ABC transporter ATM1 (ABCB6) in Plasmodium falciparum

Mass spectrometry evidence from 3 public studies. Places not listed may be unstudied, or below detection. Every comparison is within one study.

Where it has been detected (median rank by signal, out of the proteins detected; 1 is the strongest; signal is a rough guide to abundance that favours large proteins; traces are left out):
• cultured cells; #2400 of 3800 (2 studies, 1900 to 2800)
• gametocytes; #2600 of 4300 (1 study)
• asexual blood stage (Plasmodium falciparum with Homo sapiens); #3800 of 5900 (1 study)